**Rat bronchoalveolar lavage fluid 30 days after inhalation of NM-401 multi-walled carbon nanotubes at 1.5 mg/m3 versus unexposed controls**

Female rats inhaled an aerosol of NM-401, a long, thick multi-walled carbon nanotube, at 1.5 mg/m3 for four weeks, and their lungs were lavaged one month after the exposure ended. Unexposed rats lavaged at the same time served as controls. Because such fibres persist in the lung, this time point shows whether responses outlast the initial inflammation.

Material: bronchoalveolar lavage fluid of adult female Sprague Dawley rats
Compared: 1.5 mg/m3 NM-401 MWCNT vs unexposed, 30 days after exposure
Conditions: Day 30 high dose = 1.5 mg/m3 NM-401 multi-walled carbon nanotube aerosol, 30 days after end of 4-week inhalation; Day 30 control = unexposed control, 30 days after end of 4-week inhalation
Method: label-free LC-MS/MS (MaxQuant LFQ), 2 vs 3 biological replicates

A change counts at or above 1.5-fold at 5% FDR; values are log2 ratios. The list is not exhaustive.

Of 792 proteins compared, 4 were higher and none lower in “Day 30 high dose” than in “Day 30 control”.

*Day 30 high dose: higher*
Gene name	Accession	Description	Log2 fold change	Replicates agreeing
Serpina1	P17475	Alpha-1-antiproteinase	+5.6	2/2
Lpl	Q06000	Lipoprotein lipase	+4.2	2/2
Mfge8	P70490	Lactadherin	+2.8	2/2
Xdh	P22985	Xanthine dehydrogenase/oxidase	+2.3	2/2

Lipoprotein lipase, lactadherin and xanthine oxidoreductase can all be produced by alveolar macrophages, among other lung cells, and lipoprotein lipase stays raised in high-dose animals at later time points as well. Alpha-1-antiproteinase is a plasma protease inhibitor that rises in inflamed airways. The exposed group comprises only two animals, so the size of each fold change is uncertain.